Title: Trypanosoma cruzi 40S ribosomal protein S12 (Tc00.1047053508551.20)

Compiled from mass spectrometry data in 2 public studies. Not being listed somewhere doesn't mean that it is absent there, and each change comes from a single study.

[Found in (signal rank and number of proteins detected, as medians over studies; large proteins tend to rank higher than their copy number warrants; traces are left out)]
* cultured cells: #62 of 1900 (1 study)
* cultured cells: #360 of 2600 (2 studies, 92 to 620)
* cultured cells (Trypanosoma cruzi with Rattus norvegicus): #1900 of 3100 (1 study)

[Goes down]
* Trypanosoma cruzi Sylvio X10 metacyclic trypomastigotes purified from culture vs Trypanosoma cruzi Sylvio X10 epimastigotes from axenic culture; metacyclic trypomastigotes vs epimastigotes: 2.9-fold (n=4)
* Trypanosoma cruzi Sylvio X10 amastigotes purified from infected H9-C2 cardiomyocyte cultures vs Trypanosoma cruzi Sylvio X10 epimastigotes from axenic culture; amastigotes vs epimastigotes: 5.2-fold (n=4)
* Trypanosoma cruzi Sylvio X10 cell culture-derived trypomastigotes from infected H9-C2 cardiomyocyte cultures vs Trypanosoma cruzi Sylvio X10 epimastigotes from axenic culture; cell-derived trypomastigotes vs epimastigotes: 1.9-fold (n=4)